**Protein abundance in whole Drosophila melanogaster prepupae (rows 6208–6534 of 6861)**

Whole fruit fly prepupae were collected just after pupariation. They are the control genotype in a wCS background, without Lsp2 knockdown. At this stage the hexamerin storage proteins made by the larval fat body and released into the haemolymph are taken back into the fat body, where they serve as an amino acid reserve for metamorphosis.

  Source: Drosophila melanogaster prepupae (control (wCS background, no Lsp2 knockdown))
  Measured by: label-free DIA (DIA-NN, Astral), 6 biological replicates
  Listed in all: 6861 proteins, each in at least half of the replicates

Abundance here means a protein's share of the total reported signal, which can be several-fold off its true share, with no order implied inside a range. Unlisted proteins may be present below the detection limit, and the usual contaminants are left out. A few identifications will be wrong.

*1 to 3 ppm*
gene_name	accession	protein
abitram	Q9VFR1	Protein Abitram
Afti	A0A4D6K2J4	Aftiphilin, isoform E
ais	Q9VVK8	Probable ATP-dependent RNA helicase DDX52
AlkB	Q7KUZ2	AlkB, isoform A
anon-EST:GressD1	A1Z9I6	Uncharacterized protein, isoform A
Apc2	A0A1Z1CN92	Adenomatous polyposis coli 2, isoform B
ash1	Q9VW15	Histone-lysine N-methyltransferase ash1
AttD	Q9VEH5	Attacin-D
BcDNA:GH04922	Q0E930	Uncharacterized protein, isoform B
beat-IIb	E1JIN2	Beaten path IIb, isoform C
Best1	A0A0B4K651	Bestrophin 1, isoform C
BEST:GH09876	Q9VJ22	GH09876p
betaGlu	Q9V9T9	Beta-glucuronidase
blot	Q8IQQ7	Bloated tubules, isoform B
BomBc3	Q9VD48	Bomanin bicipital 3, isoform A
brn	Q24157	Beta-1,3-galactosyltransferase brn
bru2	Q0E8R3	Bruno 2, isoform G
c-SP48	Q9W1X6	GH06673p
c-SPH125	Q9VQH8	Peptidase S1 domain-containing protein
Cad86C	Q9VGW1	Cadherin-86C
Cap-D2	Q9VAJ1	Condensin complex subunit 1
CG11955	Q95SR0	Aminopeptidase
CG14972	M9PBL9	Uncharacterized protein, isoform J
CG15612	A1ZAQ3	Uncharacterized protein, isoform B
CG15770	Q9W474	Centrosomal protein of 162 kDa
CG31957	Q8IQ13	Probable RNA-binding protein EIF1AD
CG32590	Q8IR45	BLOC-1-related complex subunit 8 homolog
CG32669	P83740	Putative sodium-dependent multivitamin transporter
CG6659	Q9VWR8	C-mannosyltransferase dpy-19 homolog
CG8188	Q9VX25	Ubiquitin-conjugating enzyme E2 S
Chchd2	Q9VX77	Coiled-coil-helix-coiled-coil-helix domain containing 2, isoform A
chif	Q9NK54	Protein chiffon
chm	Q9VM15	histone acetyltransferase
Chrac-14	Q9V444	DNA polymerase epsilon subunit 3
chrb	Q9VTI8	Protein charybde
ClC-a	Q9VGH7	Chloride channel protein 2
Cpr11B	Q9VYM0	CG2555-PA
Cyp317a1	Q9V776	Probable cytochrome P450 317a1
daw	Q9VQG9	Dawdle, isoform A
dlt	Q8T626	Protein disks lost
Dmel\CG10005	Q8MYX4	RE59626p
Dmel\CG10494	Q95TZ0	phosphoribosylaminoimidazolesuccinocarboxamide synthase
Dmel\CG10597	B7Z101	Uncharacterized protein
Dmel\CG11168	Q9VC09	Uncharacterized protein, isoform A
Dmel\CG11655	Q9VXV4	RH04535p
Dmel\CG12253	Q9VKM0	LD32974p
Dmel\CG12268	Q9VCF6	Fatty acyl-CoA reductase
Dmel\CG13155	A1Z8Y4	Uncharacterized protein
Dmel\CG13398	Q9VLL4	FI23523p1
Dmel\CG13484	Q9VUC4	GEO11166p1
Dmel\CG14881	Q9VEV6	Uncharacterized protein, isoform A
Dmel\CG14883	Q9VEU9	FI21838p1
Dmel\CG15439	Q9VQZ8	LD43150p
Dmel\CG15456	Q9VRA0	Migration and invasion enhancer 1
Dmel\CG16799	A1ZBX6	lysozyme
Dmel\CG2187	P91659	Uncharacterized protein D3-100EF
Dmel\CG31360	Q8MZ28	GEO09656p1
Dmel\CG3184	Q9W3X3	methylated diphthine methylhydrolase
Dmel\CG34125	Q0E8T6	DAZ-associated protein 2
Dmel\CG3500	Q9W1R8	Protein TEX261
Dmel\CG3746	Q9W225	GEO07911p1
Dmel\CG40439	Q7PL72	LD05675p
Dmel\CG42516	E1JH07	LD18062p1
Dmel\CG44194	A0A0B4KFX0	Uncharacterized protein, isoform A
Dmel\CG46440	A0A6H2EFZ8	C2H2-type domain-containing protein
Dmel\CG5084	A1ZB17	Uncharacterized protein, isoform A
Dmel\CG5731	Q9VL27	Alpha-galactosidase
Dmel\CG5877	Q9VXW9	Uncharacterized protein, isoform A
Dmel\CG5984	Q9VB59	Filamin-A
Dmel\CG7692	M9PI87	Uncharacterized protein, isoform B
Dmel\CG9521	Q9VY10	Glucose-methanol-choline oxidoreductase N-terminal domain-containing protein
Dnaaf5	Q8INF7	Dynein axonemal assembly factor 5
Drip	Q9V5Z7	Aquaporin
E(Pc)	A0A0B4KEK1	Enhancer of polycomb-like protein
EG:22E5.7	Q9W531	GH10944p
elB	Q9VJS8	Zinc finger protein Elbow
Erasp	Q7JRM2	GH21666p
Fbw5	Q9VMI1	F-box and WD repeat domain containing 5
FLASH	Q7K0L8	FLICE-associated huge protein, isoform A
fln	P35554	Flightin
Gasz	Q7K5K0	GH09064p
gbb	P27091	Protein 60A
GLaz	A1Z991	Glial lazarillo, isoform A
GlcAT-P	Q9VTG7	Galactosylgalactosylxylosylprotein 3-beta-glucuronosyltransferase P
GluRIID	Q9TVI0	FI23915p1
HDAC3	Q7KTS4	Histone deacetylase
Hez	Q9VT67	LSM12 homolog B
Hipk	M9PDR2	Homeodomain interacting protein kinase, isoform C
Hk	M9NEC7	Hyperkinetic, isoform F
Hug	Q9VG55	Protein hugin
Ilp2	Q9VT51	Insulin-like peptide 2
ImpL1	Q7KUJ4	Ecdysone-inducible gene L1, isoform C
IntS12	Q9VBB3	Integrator complex subunit 12
iotaTry	P52905	Trypsin iota
Iris	Q9VPX0	GH26159p
Iru	Q9VHI7	E3 ubiquitin-protein ligase Iruka
Itgbn	Q27591	Integrin beta-nu
jigr1	Q9VBP5	Jing interacting gene regulatory 1, isoform A
JMJD4	Q9VJ97	2-oxoglutarate and iron-dependent oxygenase JMJD4 homolog
Kdm3	Q9VHC5	Lysine-specific demethylase 3
Kdm4B	A0A0B4KFJ8	Lysine (K)-specific demethylase 4B, isoform E
Ku80	Q9I7M8	ATP-dependent DNA helicase II subunit 2
Lamp1	Q9V9S0	Lysosome-associated membrane glycoprotein 5
Lap1	Q9V780	Protein lap1
Mau2	Q9VFC0	MAU2 chromatid cohesion factor homolog
Mco1	Q9VLC3	FI03373p
Mctp	A1ZBD6	Multiple C2 and transmembrane domain-containing protein
MED10	Q9GYU7	Mediator of RNA polymerase II transcription subunit 10
Mitf	C3KGP2	MIP04163p
Mkp3	Q9VVW5	Dual specificity protein phosphatase Mpk3
Mnat9	Q9V9V9	Alpha/beta-tubulin-N-acetyltransferase 9
msl-1	P50535	Protein male-specific lethal-1
mthl1	Q9VXD9	Probable G-protein coupled receptor Mth-like 1
Muc68Ca	Q7KUH2	Mucin 68Ca
NC2alpha	Q9W2E3	Negative cofactor 2alpha
Nepl17	Q9VAS4	LP22773p
Nmrk	Q9VZR0	SD05789p2
Obp83ef	Q9VNL2	IP02370p
OtopLc	B7Z0W9	Proton channel OtopLc
pes	B7Z031	Protein peste
Phax	A1Z7P3	Phosphorylated adapter RNA export protein
PIG-N	A1Z838	GPI ethanolamine phosphate transferase 1
Polr3E	E1JI58	RNA polymerase III subunit E, isoform C
prc	Q9VTR6	Pericardin
Ptp52F	A1ZAB3	protein-tyrosine-phosphatase
Rcd6	Q7JR73	LD20239p
Remo	Q7KV24	Adhesion G protein-coupled receptor A3
RhoGAP71E	Q9VUR6	Rho GTPase activating protein at 71E, isoform C
RIOK1	Q9VTL5	Serine/threonine-protein kinase RIO1
Ripalpha	Q9VL31	RIP-like protein
rno	Q7YZH1	PHD finger protein rhinoceros
Rpb7	Q95U32	GH11867p
Rpn12R	Q9VUJ4	26S proteasome non-ATPase regulatory subunit 8
rt	Q9VTK2	Protein O-mannosyltransferase 1
SDS3	Q9VWG2	FI07430p
sip3	Q95SP2	E3 ubiquitin-protein ligase HRD1
SmydA-3	Q9VKN9	RE12806p
Spag1	Q9VBA1	Spag1 axonemal dynein assembly factor
spict	M9PD12	Spichthyin, isoform B
srp	P52172	Box A-binding factor
St2	Q9VHH0	MIP25022p1
stwl	Q9VUE5	LD17962p
Sytbeta	Q9VUJ3	Synaptotagmin beta, isoform D
Taf11	P49906	Transcription initiation factor TFIID subunit 11
tay	Q9VXM5	LD22609p
Tgi	Q9VU85	Tondu-domain-containing growth inhibitor, isoform A
Thor	Q9XZ56	Eukaryotic translation initiation factor 4E-binding protein
Tpt	Q86BH3	2'-phosphotransferase
Trf4-1	Q7KVS9	Non-canonical poly(A) RNA polymerase protein Trf4-1
trmt44	Q9VHB9	Probable tRNA (uracil-O(2)-)-methyltransferase
Usp12-46	Q9VCT9	Ubiquitin carboxyl-terminal hydrolase 12/46 homolog
wb	Q8IP51	Wing blister, isoform B
Wdr24	Q9XZ25	GATOR2 complex protein Wdr24
WUN-like	Q9VNT8	GH04282p
XRCC1	Q9Y095	FI04011p
Yeti	Q8SXI2	Craniofacial development protein 1

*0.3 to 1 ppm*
gene_name	protein_id	protein
ab	M9PB99	Abrupt, isoform E
Alg13	Q9VAP1	UDP-N-acetylglucosamine transferase subunit ALG13
Alh	A0A0B4KGP1	Alhambra, isoform L
Alp8	Q9W273	Alkaline phosphatase
Amus	Q9VNH1	U6 snRNA methylphosphate capping enzyme Amus
anon-35Fc	Q9V3I6	BOS complex subunit TMEM147
Argp	Q8ING6	acid phosphatase
Arpc3B	A8JV29	Actin-related protein 2/3 complex subunit 3
asp	Q9VC45	Protein abnormal spindle
Atf6	Q7K2V1	Atf6, isoform A
Atg18b	Q9VIE1	Autophagy-related 18b, isoform A
aub	O76922	Protein aubergine
ave	Q8ML92	Protein aveugle
BcDNA:AT18611	Q8MKJ9	AT18611p
BcDNA:GH03108	Q9W0X8	DnaJ homolog subfamily C member 21
BcDNA:LD02427	Q9VL26	Myb/SANT-like DNA-binding domain-containing protein
BcDNA:LD21969	B9A0M7	AT31036p
BEST:CK00246	Q8T0T9	Novel acetylcholine receptor chaperone
btl	Q09147	Fibroblast growth factor receptor homolog 2
Cap-G	A1Z987	Chromosome associated protein G, isoform F
CC8	Q7K3E9	LD32860p
Cdk8	Q9VT57	Cyclin-dependent kinase 8
CG11740	Q9VHQ4	RE08932p
CG12910-RA	Q7K2R1	Glycosyltransferase family 92 protein
CG13811	M9PFQ9	Uncharacterized protein, isoform E
CG15084	Q7K0F0	Coiled-coil domain-containing protein 130 homolog
CG30010	Q8MKL1	UPF0598 protein CG30010
CG30493;CG30496;l(2)08492	Q7JRC9	RE73310p
CG31303	E1JIL1	Uncharacterized protein, isoform D
CG3591	Q9W4V0	Uncharacterized protein
CG4826	Q9VJG5	Carbohydrate sulfotransferase
CG5253	Q9VCX7	LD12377p
CG6183	Q7JWE2	GH09427p
CG6729	Q9VKQ6	Nonsense-mediated mRNA decay factor SMG8
CG8833	Q9VUA0	G patch domain-containing protein 1 homolog
CG9487	M9MRP7	Uncharacterized protein, isoform I
CG9630	Q9VHU1	Probable ATP-dependent RNA helicase DDX55 homolog
Chrac-16	Q9V452	Chromatin accessibility complex 16kD protein
CLS	Q8MZC4	Probable cardiolipin synthase (CMP-forming)
cnc	P20482	Segmentation protein cap'n'collar
CT35363	Q59E14	Neural cell adhesion molecule 2
cv	Q9W494	Crossveinless
Cwc25	Q9VQF5	Cwc25
Cyp6g2	Q9V675	Probable cytochrome P450 6g2
dgt5	Q7K4B4	Augmin complex subunit dgt5
Dhfr	P17719	Dihydrofolate reductase
Dmel\CG10208	Q9VCH7	RE64534p
Dmel\CG11436	Q9W4J6	LD19190p
Dmel\CG12355	A8JNT1	Uncharacterized protein, isoform B
Dmel\CG12766	Q9VZK8	NADP-dependent oxidoreductase domain-containing protein
Dmel\CG1317	Q9W023	RING-type E3 ubiquitin transferase
Dmel\CG13722	Q9VZB2	Uncharacterized protein
Dmel\CG14253	Q8SYC5	RE68347p
Dmel\CG14341	Q7KU06	Male-enhanced antigen 1
Dmel\CG14647	B9A0N7	BTB domain-containing protein
Dmel\CG14695	Q9VGV0	IP09589p
Dmel\CG14961	Q9VZQ7	Uncharacterized protein
Dmel\CG15385	Q9VQ86	2-phosphoxylose phosphatase 1
Dmel\CG15386	Q9VQ88	Uncharacterized protein
Dmel\CG15423	Q9VQW5	GEO10314p1
Dmel\CG15754	Q9VYC3	Uncharacterized protein
Dmel\CG1607	Q9V9Y0	GH11014p
Dmel\CG18011	Q7K1V0	LD39136p
Dmel\CG18428	Q4V5H0	ADP-ribosylation factor-like protein 6-interacting protein 4
Dmel\CG30002	E1JH19	Peptidase S1 domain-containing protein
Dmel\CG30158	A1Z6R7	FI21445p1
Dmel\CG30187	A0A0B4K875	Uncharacterized protein, isoform F
Dmel\CG30495	A0A0B4KFB3	NADP-retinol dehydrogenase
Dmel\CG31223	Q7KSA2	HIT-type domain-containing protein
Dmel\CG31664	M9PC61	Uncharacterized protein, isoform E
Dmel\CG32085	Q9VTL8	FI04525p
Dmel\CG32544	Q8IQX3	Uncharacterized protein, isoform A
Dmel\CG3348	Q9VB45	GEO07187p1
Dmel\CG3651	Q9V9N9	GH15431p
Dmel\CG42259	Q0KHX4	GH03322p1
Dmel\CG6654	Q9VFB9	GH09339p
Dmel\CG7183	Q9VEB6	GH11784p
Dmel\CG7907	Q4V551	Nuclear cap-binding protein subunit 1
Dmel\CG8079	A0A0B4LFE2	Uncharacterized protein, isoform C
Dmel\CG8461	Q9VFJ1	rRNA biogenesis protein RRP36
Dmel\CG9114	Q9VXW5	LD21606p
Dmel\CG9467	A0A6H2EFP4	Uncharacterized protein, isoform B
Dora	Q9VWN9	Zinc finger SWIM domain-containing protein 8 homolog
Drep4	Q9V3H0	DNAation factor-related protein 4
dSLC5A2	Q961Q9	GH10366p
EloA	Q9VCP0	Transcription elongation factor B polypeptide 3
esc	Q24338	Polycomb protein esc
Exd2	Q9VGN7	Exonuclease 3'-5' domain-containing protein 2
exp	A1Z8R0	Expansion, isoform B
Fadd	Q9V3B4	Fas-associated death domain protein
FBgn	Q9VJY7	B-block binding subunit of TFIIIC domain-containing protein
Fic	Q8SWV6	Protein adenylyltransferase Fic
Fip1	Q9VN31	Factor interacting with poly(A) polymerase 1
Frq2	Q9VWX8	Frequenin-2
fusl	Q7K3S3	Fuseless, isoform A
Gcn5	Q9VTZ1	Histone acetyltransferase GCN5
gem	A1Z851	Gemini, isoform C
Ggt-1	Q9VWT3	Gamma-glutamyl transpeptidase, isoform A
gpp	Q8INR6	Histone-lysine N-methyltransferase, H3 lysine-79 specific
gukh	Q9VE13	Wiskott-Aldrich syndrome protein family member
Hr39	Q05192	Nuclear hormone receptor FTZ-F1 beta
Hr96	Q24143	Nuclear hormone receptor HR96
Hsepi	A1Z6M8	heparosan-N-sulfate-glucuronate 5-epimerase
Ilp5	Q7KUD5	Insulin-like peptide 5
Ilp6	Q9W4Z4	Insulin-like peptide 6
Jon25Bi	Q9VMX7	Jonah 25Bi
Kat60	A0A0B4KFL3	Katanin p60 ATPase-containing subunit A1
kel	Q04652	Ring canal kelch protein
Kr-h1	P08155	Krueppel homolog 1
lama	Q9VRK8	Putative phospholipase B-like lamina ancestor
lin-52	Q9W482	Lin-52, isoform A
Lint-O	Q9W4W7	L(3)mbt interactor in ovarian somatic cells, isoform A
Lpt	Q9W1H0	Lost PHDs of trr, isoform B
lute	C7LAF3	Lute, isoform D
mab-21	Q9U3W6	Protein mab-21
Mal-B1	Q9VKE6	alpha-glucosidase
Membrin	Q9VRL2	Probable Golgi SNAP receptor complex member 2
Mgat4a	Q9VUH4	Alpha-1,3-mannosyl-glycoprotein 4-beta-N-acetylglucosaminyltransferase a, isoform A
Mob3	Q9VL13	MOB kinase activator-like 3
mrn	Q9VUR1	General transcription factor IIH subunit 4
Muc55B	A1ZB24	Mucin 55B, isoform A
NimB5	Q9VJU6	IP09831p
NK7.1	Q9VFK4	NK7.1, isoform A
Nse4	Q9VKV4	Non-structural maintenance of chromosomes element 4
nsr	Q9W224	Novel spermatogenesis regulator, isoform A
Obp28a	P54195	General odorant-binding protein 28a
Oda	P54361	Ornithine decarboxylase antizyme
ohgt	Q9VH36	Protein cereblon
pasi2	Q9VHF5	LD42595p
Pat1	Q9W3Y7	GH10889p
pho	Q8ST83	Polycomb protein PHO
Pka-C3	P16912	cAMP-dependent protein kinase catalytic subunit 3
Pof	Q9W123	Protein painting of fourth
PolG1	Q27607	DNA polymerase subunit gamma-1, mitochondrial
PPO3	Q9W1V6	Phenoloxidase 3
Prp18	Q9V437	Pre-mRNA-splicing factor 18
Pvf3	X2J909	PDGF- and VEGF-related factor 3, isoform F
RASSF8	Q9VBP2	GH01133p
Rbp4	Q9VFT3	RNA-binding protein 4
Rlb1	Q27411	Rlb1
rop-1	M9PGK9	Uncharacterized protein, isoform B
Rpt3R	Q9VH79	26S proteasome regulatory subunit 6B
Samuel	Q9VKL0	SAM-motif ubiquitously expressed punctatedly localized protein, isoform D
seq	A0A0B4LFA2	Sequoia, isoform B
Set2	Q9VYD1	Histone-lysine N-methyltransferase Set2
SLC22A	Q9VNX2	RE69557p
SMC5	M9PGC9	Structural maintenance of chromosomes protein 5
Snup	B7Z0I7	Snurportin-1
Socs16D	M9PHY7	Suppressor of cytokine signaling at 16D, isoform B
spd-2	Q9VV79	BcDNA.LD24702
spin	Q9GQQ0	Protein spinster
spn-A	Q27297	DNA repair protein Rad51 homolog
Spn77Bc	Q9VPH9	GH21475p
Stard7	Q9VJZ2	LD05321p
sub	Q9V877	Kinesin-like protein subito
Tdc2	A1Z6N4	MIP05841p
Trim9	M9MRI4	E3 ubiquitin-protein ligase TRIM9
Tsp2A	O46101	Tetraspanin-2A
ttv	Q9V730	Exostosin-1
tw	Q9W5D4	Protein O-mannosyl-transferase 2
twz	D5SHR0	BTB/POZ domain-containing protein Tiwaz
Ube2W	A1Z8B5	N-terminal E2 ubiquitin-conjugating enzyme
Ugt35E1	Q9VGT2	UDP-glucuronosyltransferase
unc-119	Q9XYQ2	Protein unc-119 homolog
wcd	Q9V7P1	U3 small nucleolar RNA-associated protein 18 homolog
wcy	Q9VX88	WW domain-containing adapter protein with coiled-coil homolog
wit	M9PE88	receptor protein serine/threonine kinase
wun2	Q7KGH1	FI04477p
X11L	X2JE74	X11L, isoform F
Zcchc7	Q9VVA9	Zinc finger CCHC domain-containing protein 7
zfh2	P28167	Zinc finger protein 2